**Protein content of extracellular vesicles from human placental mesenchymal stromal cells (rows 1–291 of 875)**

Mesenchymal stromal cells were grown from the central lobules of human term placentas and cultured in medium whose fetal bovine serum had been cleared of vesicles by ultracentrifugation. At passage three to four, their conditioned medium was cleared of cells and debris, and extracellular vesicles were pelleted by repeated ultracentrifugation with a wash step. Vesicles prepared this way were tested for neuroprotective effects in rodent models of traumatic and hypoxic-ischemic brain injury and in cultured hippocampal cells.

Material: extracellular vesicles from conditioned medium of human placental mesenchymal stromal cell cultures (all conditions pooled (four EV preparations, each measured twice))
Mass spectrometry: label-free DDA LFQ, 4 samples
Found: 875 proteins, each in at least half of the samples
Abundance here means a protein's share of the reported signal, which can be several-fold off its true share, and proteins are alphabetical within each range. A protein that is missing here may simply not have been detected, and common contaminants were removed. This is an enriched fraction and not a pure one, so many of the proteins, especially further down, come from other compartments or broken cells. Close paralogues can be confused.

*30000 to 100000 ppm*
ACTB
NT5E

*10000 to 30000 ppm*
ANXA2/ANXA2P2
ANXA6
ATP5F1A
CD44
COL12A1
EEF1A1/EEF1A1P5/EEF1A2
FLNA
FN1
GAPDH
H4C1
ITGB1
MYH9
PKM
TLN1
TUBA4A
TUBB4B

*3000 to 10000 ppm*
ACTN4
AHCY
AHNAK
ANPEP
ANXA1
ANXA5
ATP1A1
ATP2B1
BSG
CALM3/CALM2/CALM1
CALR
CD59
CD81
CFL1
CLTC
COL6A1
COL6A3
DYNC1H1
EEF2
EHD1
ENO1
GNAI2
GNB1
H2AC14/H2AC12/H2AJ/…
H2BC13/H2BC14/H2BC15/…
H3C15/H3-4/H3-3A/…
HLA-A
HLA-B
HLA-C
HSP90AA1
HSP90AB1
HSP90B1
HSPA1B/HSPA1A
HSPA5
HSPA8
HTRA1
ILK
ITGA1
ITGA3
ITGA5
ITGAV
ITGB3
LDHA
LGALS1
MFGE8
MSN
MYOF
PFN1
PPIA
RAP1B/RAP1BL
RPL4
RPS27A/UBA52/UBB/…
SDCBP
SERPINH1
TAGLN
TGM2
THBS1
THY1
TMSB4X
TUBA1B
VCL
VIM

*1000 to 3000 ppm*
ACTC1/ACTA1
ACTN1
ADAM10
ADGRE5
ALDOA
ANXA11
ARF1/ARF3
ARF4
ARHGDIA
ATP1B3
ATP2B4
B2M
BASP1
CALD1
CAV1
CCT2
CCT3
CCT8
CDC42
CKAP4
CLIC1
CLIC4
COL1A1
COL6A2
CTNNA1
CTNNB1
CTNND1
DPYSL2
EDIL3
EGFR
EHD2
EIF4A1
ENG
EPHA2
FARP1
FHL2
FSCN1
FTH1
GDI2
GJA1
GNB2
GNG12
GSTP1
ICAM1
IFITM3
IQGAP1
ITGA2
ITGA4
ITGA6
ITGB5
LDHB
LGALS3BP
LIMS1/LIMS2
LRP1
MARCKS
MVP
MYL6
MYO1C
NPTN
P4HB
PDCD6IP
PDGFRB
PDIA3
PGAM1
PGK1
PRDX1
PRDX6
PTGFRN
RAB11B/RAB11A
RAB1A
RAB7A
RAC1/RAC3
RAN
RHOC
RPL10
RPL14
RPL15
RPL17
RPL18
RPL3
RPL7
RPS2
RPS8
RTN4
SLC1A5
SLC3A2
STOM
TPI1
TUBB
TUBB8
TXN
UBA1
VAT1
WDR1
YWHAE
YWHAZ

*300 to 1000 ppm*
ACLY
ACO1
ACTR2
ACTR3
AGRN
AKAP12
AKR1A1
ALCAM
ANXA4
APMAP
ASS1
ATIC
ATP5F1B
CANX
CAP1
CAPZB
CAVIN1
CCT4
CCT6A
CD151
CD276
CD9
CNP
CSNK2A1/CSNK2A3
CSRP1
CYB5R3
DSTN
EEF1G
EHD3
EIF5A/EIF5A2/EIF5AL1
EMILIN1
EZR
F10
F3
FERMT2
FERMT3
FLNB
FLOT2
GANAB
GFPT1
GLRX
GNA11
GNAI3
GNAS
GPC1
GPRC5A
HSPB1
HSPD1
HSPG2
IDH1
IGF2R
IGFALS
ITGA2B
KPNB1
LAMB1
LAMC1
LMAN1
MME
MMP14
MRC2
MYH10
MYL12A/MYL12B
MYO1B
NME1
NRP1
OGN
PARVA
PDCD6
PDIA6
PHGDH
PLS3
PLXNB2
PPIB
PPP1CA
PPP2R1A
PTK7
PXDN
PYGB
PYGL
RAB5C
RAB6A/RAB6B
RALA
RFTN1
RHOG
RND3
RPL13
RPL18A
RPL19
RPL27A
RPL6
RPL7A
RPL8
RPLP2
RPN1
RPS11
RPS3
RPS3A
RPS4X/RPS4Y1
RPS6
RPS9
RRAS
RTN3
S100A11
SLC16A3
SLC2A1
SLC44A1
TAGLN2
TSPAN14
VASP
VCP
VDAC1
WNT5A
YWHAB
YWHAQ
ZYX

Besides the tetraspanin CD81, lactadherin (MFGE8) and several annexins typical of extracellular vesicles, the most abundant proteins include the classic stromal-cell surface markers CD73 (NT5E), CD90 (THY1) and CD44, together with integrins. Matrix proteins such as fibronectin, collagens XII and VI and thrombospondin-1 rank high. These may partly co-sediment with vesicles during ultracentrifugation, as may the histones and mitochondrial ATP synthase also seen near the top.